## Amino acids, nucleotides and other polar metabolites in untreated human HTR-8/SVneo trophoblast cells

HTR-8/SVneo cells are an SV40-immortalized human first-trimester trophoblast line used to model placental extravillous trophoblasts. These untreated cells were the 6-hour control in a study of the trichloroethylene metabolite DCVC. A semi-quantitative panel of amino acids, nucleotides, sugar phosphates and related polar metabolites was measured by peak area.

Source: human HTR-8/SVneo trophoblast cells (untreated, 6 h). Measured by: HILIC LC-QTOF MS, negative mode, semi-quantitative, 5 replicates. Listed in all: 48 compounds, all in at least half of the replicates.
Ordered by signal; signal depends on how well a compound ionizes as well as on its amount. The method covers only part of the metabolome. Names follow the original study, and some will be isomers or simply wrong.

Glutamine
Leucine or Isoleucine
Pantothenic acid
Glutamic acid
Glutathione
Phenylalanine
Arginine
Asparagine
Tyrosine
Proline
Hypoxanthine
Gluconic acid
Oleic acid
Aspartic acid
Ornithine
Alanine
Methionine
Phosphoserine
Glutathione disulfide
UDP
Creatine
Lysine
Threonine
Citrulline
Phosphocreatine
UDP-N-acetylglucosamine
Creatinine
Deoxyuridine
Acetylphosphate
Tryptophan
UTP
Valine
Histidine
UDP-glucose
Phenylpyruvic acid
Stearic acid
Hexose
IMP
Inosine
N-Acetylglucosamine 1-phosphate
CMP
Xanthine
Homocysteic acid
Serine
Dihydroxyacetone phosphate
Taurine
UMP
UDP-glucuronic acid

Glutamine, leucine/isoleucine and glutamate are among the strongest signals, which fits cells grown in glutamine-rich medium. Pantothenic acid, a vitamin supplied in the medium, also ranks high. Because these are uncalibrated peak areas, ionization efficiency differs between compounds and ranks across different metabolites are only approximate.